# RCC1-like domain-containing protein (LOC100819916) in Glycine max

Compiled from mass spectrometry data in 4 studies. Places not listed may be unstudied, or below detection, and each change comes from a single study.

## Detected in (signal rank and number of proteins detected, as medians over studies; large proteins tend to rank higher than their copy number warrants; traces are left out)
- seed: rank 2100 of 3500 (1 study)
- alternative protein food: rank 2300 of 4300 (1 study)
- root: rank 3700 of 5500 (1 study)
- leaf: rank 4600 of 7200 (1 study)

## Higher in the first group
- roots including hypocotyl of 4-day-old soybean seedlings, cultivar Enrei; flooding (2 days) vs non-flooded, in wild type: 2.2-fold (n=3)